**ZNF182 – Zinc finger protein 182, Homo sapiens [P17025]**

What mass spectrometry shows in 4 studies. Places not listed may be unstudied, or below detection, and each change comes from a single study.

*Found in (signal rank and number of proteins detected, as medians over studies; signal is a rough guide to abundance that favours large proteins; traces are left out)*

• HMy2.C1R cells | #1900 of 7700 (1 study)
• HEK293 cells | #7200 of 11000 (1 study)

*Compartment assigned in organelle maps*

• nucleus | NCI-H1975 cells

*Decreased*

• day 18 vs day 0 of neuronal induction, 2D culture — human ReNcell neural stem cells differentiated into neurons — 1.6x (n=2)
• day 8 vs day 0 of neuronal induction, 3D culture — human ReNcell neural stem cells differentiated into neurons — 1.4x (n=2)